**F13K23.8 protein (At1g12830) in Arabidopsis thaliana**

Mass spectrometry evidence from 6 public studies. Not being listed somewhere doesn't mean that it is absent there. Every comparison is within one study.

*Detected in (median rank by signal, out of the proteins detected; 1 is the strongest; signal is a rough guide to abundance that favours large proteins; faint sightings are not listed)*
* mature pollen	rank 1200 of 3700 (1 study)
* whole plant	rank 5400 of 10000 (1 study)
* seedling	rank 4500 of 6400 (2 studies, 4300 to 4700)

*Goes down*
* Arabidopsis thaliana plants | nitrogen starvation vs control with nitrogen, in atg5 knockout | 7.1-fold (n=4)

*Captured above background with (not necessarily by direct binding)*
* biotin-labelled streptavidin pull-downs from transgenic Arabidopsis thaliana seedlings expressing nuclear TurboID-YFP | histone H2B-TurboID pull-down vs nuclear TurboID-YFP control | 23-fold (n=3)